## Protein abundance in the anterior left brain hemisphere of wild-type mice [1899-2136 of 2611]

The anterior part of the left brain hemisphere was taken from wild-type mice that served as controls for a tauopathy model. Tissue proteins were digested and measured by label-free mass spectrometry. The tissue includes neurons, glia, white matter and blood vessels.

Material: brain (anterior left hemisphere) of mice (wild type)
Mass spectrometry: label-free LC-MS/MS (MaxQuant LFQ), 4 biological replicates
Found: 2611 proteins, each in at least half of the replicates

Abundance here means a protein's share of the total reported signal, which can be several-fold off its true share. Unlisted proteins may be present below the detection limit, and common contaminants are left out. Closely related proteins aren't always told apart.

| Gene name | Description | Abundance (ppm) |
| --- | --- | --- |
| Rpn1 | Dolichyl-diphosphooligosaccharide--protein glycosyltransferase subunit 1 | 49 |
| Wdr77 | Methylosome protein WDR77 | 49 |
| Pick1 | PRKCA-binding protein | 49 |
| Clybl | Citramalyl-CoA lyase, mitochondrial | 49 |
| Ranbp3 | Ran-binding protein 3 | 49 |
| RO60 | RNA-binding protein Ro60 | 49 |
| Gpm6b | Neuronal membrane glycoprotein M6-b | 48 |
| Pgm3 | Phosphoacetylglucosamine mutase | 48 |
| Slc17a6 | Vesicular glutamate transporter 2 | 48 |
| Rpl14 | Large ribosomal subunit protein eL14 | 48 |
| Rexo2 | Oligoribonuclease, mitochondrial | 48 |
| Adgrl3 | Adhesion G protein-coupled receptor L3 | 48 |
| Dlgap2 | Disks large-associated protein 2 | 48 |
| Braf | Serine/threonine-protein kinase B-raf | 48 |
| Armc1 | Armadillo repeat-containing protein 1 | 48 |
| Mthfd1l | Monofunctional C1-tetrahydrofolate synthase, mitochondrial | 48 |
| Itgav | Integrin alpha-V | 48 |
| Echdc1 | Ethylmalonyl-CoA decarboxylase | 48 |
| Ddx19a | ATP-dependent RNA helicase DDX19A | 48 |
| Cpeb3 | Cytoplasmic polyadenylation element-binding protein 3 | 48 |
| Enah | Protein enabled homolog | 48 |
| Hsd17b8 | (3R)-3-hydroxyacyl-CoA dehydrogenase | 48 |
| Ttll12 | Tubulin--tyrosine ligase-like protein 12 | 48 |
| Ruvbl2 | RuvB-like 2 | 48 |
| Dgkz | Diacylglycerol kinase zeta | 47 |
| Fuom | Fucose mutarotase | 47 |
| Exoc7 | Exocyst complex component 7 | 47 |
| Tbc1d10b | TBC1 domain family member 10B | 47 |
| Alg2 | Alpha-1,3/1,6-mannosyltransferase ALG2 | 47 |
| Rnps1 | RNA-binding protein with serine-rich domain 1 | 47 |
| Map7d1 | MAP7 domain-containing protein 1 | 47 |
| Lyrm4 | LYR motif-containing protein 4 | 47 |
| Tjp1 | Tight junction protein 1 | 47 |
| Akap12 | A-kinase anchor protein 12 | 47 |
| Dlgap4 | Disks large-associated protein 4 | 47 |
| Cyp46a1 | Cholesterol 24-hydroxylase | 47 |
| Metap2 | Methionine aminopeptidase 2 | 46 |
| Sdhd | Succinate dehydrogenase [ubiquinone] cytochrome b small subunit, mitochondrial | 46 |
| Ppil1 | Peptidyl-prolyl cis-trans isomerase-like 1 | 46 |
| Gyg1 | Glycogenin-1 | 46 |
| Exoc1 | Exocyst complex component 1 | 46 |
| Sf3a3 | Splicing factor 3A subunit 3 | 46 |
| Timm44 | Mitochondrial import inner membrane translocase subunit TIM44 | 46 |
| Trnt1 | CCA tRNA nucleotidyltransferase 1, mitochondrial | 46 |
| Wdr48 | WD repeat-containing protein 48 | 46 |
| L2hgdh | L-2-hydroxyglutarate dehydrogenase, mitochondrial | 46 |
| Syt12 | Synaptotagmin-12 | 46 |
| Eif4g2 | Eukaryotic translation initiation factor 4 gamma 2 | 46 |
| Tmem33 | Transmembrane protein 33 | 46 |
| Scg3 | Secretogranin-3 | 46 |
| Vps28 | Vacuolar protein sorting-associated protein 28 homolog | 46 |
| Rraga/Rragb | Ras-related GTP-binding protein A | 46 |
| Lrrc7 | Leucine-rich repeat-containing protein 7 | 46 |
| Nucb1 | Nucleobindin-1 | 46 |
| Ighm | Immunoglobulin heavy constant mu | 46 |
| Pdk1 | [Pyruvate dehydrogenase (acetyl-transferring)] kinase isozyme 1, mitochondrial | 46 |
| Sec24c | Sec24-related gene family, member C (S. cerevisiae) | 46 |
| Fnbp1 | Formin-binding protein 1 | 46 |
| Bcs1l | Mitochondrial chaperone BCS1 | 46 |
| Dcps | m7GpppX diphosphatase | 46 |
| Mapk8ip3 | C-Jun-amino-terminal kinase-interacting protein 3 | 46 |
| Snap29 | Synaptosomal-associated protein 29 | 45 |
| Hnrnpf | Heterogeneous nuclear ribonucleoprotein F | 45 |
| Gja1 | Gap junction alpha-1 protein | 45 |
| Cep295 | Centrosomal protein of 295 kDa | 45 |
| Gapvd1 | GTPase-activating protein and VPS9 domain-containing protein 1 | 45 |
| Stxbp6 | Syntaxin-binding protein 6 | 45 |
| Kyat3 | Kynurenine--oxoglutarate transaminase 3 | 45 |
| Nid1 | Nidogen-1 | 45 |
| Iars1 | Isoleucine--tRNA ligase, cytoplasmic | 45 |
| Ptpn5 | Tyrosine-protein phosphatase non-receptor type 5 | 45 |
| Nt5c3a | Cytosolic 5'-nucleotidase 3A | 45 |
| Vps16 | Vacuolar protein sorting-associated protein 16 homolog | 45 |
| Ppp6r2 | Serine/threonine-protein phosphatase 6 regulatory subunit 2 | 45 |
| Sorbs2 | Sorbin and SH3 domain-containing protein 2 | 45 |
| Ppp2r2c | Serine/threonine-protein phosphatase 2A 55 kDa regulatory subunit B gamma isoform | 45 |
| Uap1l1 | UDP-N-acetylhexosamine pyrophosphorylase-like protein 1 | 45 |
| H1-0 | Histone H1.0 | 45 |
| Lhpp | Phospholysine phosphohistidine inorganic pyrophosphate phosphatase | 45 |
| Nap1l5 | Nucleosome assembly protein 1-like 5 | 45 |
| Actr10 | Actin-related protein 10 | 45 |
| Glg1 | Golgi apparatus protein 1 | 44 |
| Ube2z | Ubiquitin-conjugating enzyme E2 Z | 44 |
| Nedd4 | E3 ubiquitin-protein ligase NEDD4 | 44 |
| Urod | Uroporphyrinogen decarboxylase | 44 |
| Plbd2 | Putative phospholipase B-like 2 | 44 |
| Vps52 | Vacuolar protein sorting-associated protein 52 homolog | 44 |
| Wdr44 | WD repeat-containing protein 44 | 44 |
| Chgb | Secretogranin-1 | 44 |
| Fam162a | Protein FAM162A | 44 |
| Nmt2 | Glycylpeptide N-tetradecanoyltransferase 2 | 44 |
| Stxbp5 | Syntaxin-binding protein 5 | 44 |
| Hpx | Hemopexin | 44 |
| Anxa2 | Annexin A2 | 44 |
| Nt5c3b | 7-methylguanosine phosphate-specific 5'-nucleotidase | 44 |
| Prnp | Major prion protein | 44 |
| Acot1 | Acyl-coenzyme A thioesterase 1 | 44 |
| Rhot1 | Mitochondrial Rho GTPase 1 | 44 |
| S100a13 | Protein S100-A13 | 44 |
| Mtap | S-methyl-5'-thioadenosine phosphorylase | 44 |
| Ctnnd1 | Catenin delta-1 | 44 |
| Asl | Argininosuccinate lyase | 44 |
| Calu | Calumenin | 44 |
| Lrrc57 | Leucine-rich repeat-containing protein 57 | 44 |
| Homer2 | Homer protein homolog 2 | 43 |
| Rbm14 | RNA-binding protein 14 | 43 |
| Shisa7 | Protein shisa-7 | 43 |
| Mark2 | Serine/threonine-protein kinase MARK2 | 43 |
| Epha4 | Ephrin type-A receptor 4 | 43 |
| Prmt5 | Protein arginine N-methyltransferase 5 | 43 |
| Eipr1 | EARP and GARP complex-interacting protein 1 | 43 |
| Rab21 | Ras-related protein Rab-21 | 43 |
| Snrnp200 | U5 small nuclear ribonucleoprotein 200 kDa helicase | 43 |
| Acad8 | Isobutyryl-CoA dehydrogenase, mitochondrial | 43 |
| Arsa | Arylsulfatase A | 43 |
| Stx16 | Syntaxin-16 | 43 |
| Nipsnap3b | Protein NipSnap homolog 3B | 43 |
| Chmp7 | Charged multivesicular body protein 7 | 43 |
| Tmed7 | Transmembrane p24-trafficking protein 7 | 43 |
| Syt7 | Synaptotagmin-7 | 43 |
| Ech1 | Delta(3,5)-Delta(2,4)-dienoyl-CoA isomerase, mitochondrial | 43 |
| Agap2 | Arf-GAP with GTPase, ANK repeat and PH domain-containing protein 2 | 43 |
| Sf3b3 | Splicing factor 3B subunit 3 | 43 |
| Syap1 | Synapse-associated protein 1 | 43 |
| Fga | Fibrinogen alpha chain | 43 |
| Sacm1l | Phosphatidylinositol-3-phosphatase SAC1 | 43 |
| Dgkh | Diacylglycerol kinase eta | 43 |
| Oplah | 5-oxoprolinase | 43 |
| Rps11 | Small ribosomal subunit protein uS17 | 43 |
| Lrrc59 | Leucine-rich repeat-containing protein 59 | 43 |
| Rapgef2 | Rap guanine nucleotide exchange factor 2 | 42 |
| Aplp1 | Amyloid beta precursor like protein 1 | 42 |
| Rangap1 | Ran GTPase-activating protein 1 | 42 |
| Mtx3 | Metaxin | 42 |
| Rpl18a | Large ribosomal subunit protein eL20 | 42 |
| Ccdc6 | Coiled-coil domain-containing protein 6 | 42 |
| Tubg1/Tubg2 | Tubulin gamma-1 chain | 42 |
| Mtcl3 | Microtubule cross-linking factor 3 | 42 |
| Appl2 | DCC-interacting protein 13-beta | 42 |
| Enpp6 | Glycerophosphocholine cholinephosphodiesterase ENPP6 | 42 |
| Nolc1 | Nucleolar and coiled-body phosphoprotein 1 | 42 |
| Uggt1 | UDP-glucose:glycoprotein glucosyltransferase 1 | 42 |
| Fbxo3 | F-box only protein 3 | 42 |
| Nckipsd | NCK-interacting protein with SH3 domain | 42 |
| Prpsap1 | Phosphoribosyl pyrophosphate synthase-associated protein 1 | 42 |
| Ampd2 | AMP deaminase 2 | 42 |
| Ist1 | IST1 homolog | 42 |
| Rapgef4 | Rap guanine nucleotide exchange factor 4 | 42 |
| Man2c1 | Alpha-mannosidase 2C1 | 41 |
| Tmx2 | Thioredoxin-related transmembrane protein 2 | 41 |
| Lin7b | Protein lin-7 homolog B | 41 |
| Rabgap1 | Rab GTPase-activating protein 1 | 41 |
| Nedd4l | E3 ubiquitin-protein ligase NEDD4-like | 41 |
| Hnrnpll | Heterogeneous nuclear ribonucleoprotein L-like | 41 |
| Tars1 | Threonine--tRNA ligase 1, cytoplasmic | 41 |
| Vps53 | Vacuolar protein sorting-associated protein 53 homolog | 41 |
| Ptrh2 | Peptidyl-tRNA hydrolase 2, mitochondrial | 41 |
| Shroom2 | Protein Shroom2 | 41 |
| Carmil2 | Capping protein, Arp2/3 and myosin-I linker protein 2 | 41 |
| Synpr | Synaptoporin | 41 |
| Bub3 | Mitotic checkpoint protein BUB3 | 41 |
| Ppfia2 | Liprin-alpha-2 | 41 |
| Chp1 | Calcineurin B homologous protein 1 | 41 |
| Eif2s2 | Eukaryotic translation initiation factor 2 subunit 2 | 40 |
| Reep2 | Receptor expression-enhancing protein 2 | 40 |
| Pts | 6-pyruvoyl tetrahydrobiopterin synthase | 40 |
| Pdlim1 | PDZ and LIM domain protein 1 | 40 |
| Ssr4 | Translocon-associated protein subunit delta | 40 |
| Cryzl2 | Quinone oxidoreductase-like protein 2 | 40 |
| Exoc4 | Exocyst complex component 4 | 40 |
| Ctsa | Lysosomal protective protein | 40 |
| Kalrn | Kalirin | 40 |
| Plcd1 | 1-phosphatidylinositol 4,5-bisphosphate phosphodiesterase delta-1 | 40 |
| Sqstm1 | Sequestosome-1 | 40 |
| Htra1 | Serine protease HTRA1 | 40 |
| Dnaja3 | DnaJ homolog subfamily A member 3, mitochondrial | 40 |
| Cfap36 | Cilia- and flagella-associated protein 36 | 40 |
| C1qc | Complement C1q subcomponent subunit C | 40 |
| Oxsr1 | Serine/threonine-protein kinase OSR1 | 40 |
| Pcsk2 | Neuroendocrine convertase 2 | 40 |
| Ppp1r21 | Protein phosphatase 1 regulatory subunit 21 | 40 |
| Arhgap26 | Rho GTPase-activating protein 26 | 40 |
| Galk1 | Galactokinase | 40 |
| Pcnp | PEST proteolytic signal-containing nuclear protein | 39 |
| Chmp2a | Charged multivesicular body protein 2a | 39 |
| Sf3b5 | Splicing factor 3B subunit 5 | 39 |
| Atg7 | Ubiquitin-like modifier-activating enzyme ATG7 | 39 |
| Dnajb2 | DnaJ homolog subfamily B member 2 | 39 |
| Mrrf | Ribosome-recycling factor, mitochondrial | 39 |
| Ibtk | Inhibitor of Bruton tyrosine kinase | 39 |
| Slc25a23 | Mitochondrial adenyl nucleotide antiporter SLC25A23 | 39 |
| Ptbp1 | Polypyrimidine tract-binding protein 1 | 39 |
| Pbdc1 | Protein PBDC1 | 39 |
| Tomm34 | Mitochondrial import receptor subunit TOM34 | 39 |
| Gstk1 | Glutathione S-transferase kappa 1 | 39 |
| Lamtor1 | Ragulator complex protein LAMTOR1 | 39 |
| Vps11 | Vacuolar protein sorting-associated protein 11 homolog | 39 |
| Syne1 | Nesprin-1 | 39 |
| Ilk | Scaffold protein ILK | 39 |
| Cacnb3 | Voltage-dependent L-type calcium channel subunit beta-3 | 39 |
| Srrt | Serrate RNA effector molecule homolog | 39 |
| Ndufaf2 | NADH dehydrogenase [ubiquinone] 1 alpha subcomplex assembly factor 2 | 38 |
| Ubl4a | Ubiquitin-like protein 4A | 38 |
| Pdap1 | 28 kDa heat- and acid-stable phosphoprotein | 38 |
| Chmp3 | Charged multivesicular body protein 3 | 38 |
| Rnmt | mRNA cap guanine-N(7) methyltransferase | 38 |
| Coq7 | NADPH-dependent 3-demethoxyubiquinone 3-hydroxylase, mitochondrial | 38 |
| Pacs2 | Phosphofurin acidic cluster sorting protein 2 | 38 |
| Arhgef9 | Rho guanine nucleotide exchange factor 9 | 38 |
| Dhdh | Trans-1,2-dihydrobenzene-1,2-diol dehydrogenase | 38 |
| Rpl15 | Large ribosomal subunit protein eL15 | 38 |
| Vps50 | Syndetin | 38 |
| Ntrk2 | BDNF/NT-3 growth factors receptor | 38 |
| D430041D05Rik | RIKEN cDNA D430041D05 gene | 38 |
| Mtor | Serine/threonine-protein kinase mTOR | 38 |
| Lars1 | Leucine--tRNA ligase, cytoplasmic | 38 |
| Nudt9 | ADP-ribose pyrophosphatase, mitochondrial | 38 |
| Snrnp70 | U1 small nuclear ribonucleoprotein 70 kDa | 38 |
| Coasy | Bifunctional coenzyme A synthase | 38 |
| Ccdc177 | Coiled-coil domain-containing protein 177 | 38 |
| Ppp2r5a | Serine/threonine-protein phosphatase 2A 56 kDa regulatory subunit alpha isoform | 38 |
| Gria1 | Glutamate receptor | 38 |
| Sbf1 | Myotubularin-related protein 5 | 38 |
| Fam131b | Protein FAM131B | 38 |
| Mtmr2 | Phosphatidylinositol-3,5-bisphosphate 3-phosphatase MTMR2 | 37 |
| Arfgef2 | Brefeldin A-inhibited guanine nucleotide-exchange protein 2 | 37 |
| Avl9 | Late secretory pathway protein AVL9 homolog | 37 |
| Cep170b | Centrosomal protein of 170 kDa protein B | 37 |
| Kng1 | Kininogen-1 | 37 |
| Rsu1 | Ras suppressor protein 1 | 37 |
| Serpinb9 | Leukocyte elastase inhibitor | 37 |
| Cstb | Cystatin-B | 37 |
| Flad1 | FAD synthase | 37 |
| Trappc8 | Trafficking protein particle complex 8 | 37 |
| Pabpn1 | Polyadenylate-binding protein 2 | 37 |
| Rnf214 | RING finger protein 214 | 37 |
| Apba2 | Amyloid-beta A4 precursor protein-binding family A member 2 | 37 |
| Srrm2 | Serine/arginine repetitive matrix protein 2 | 37 |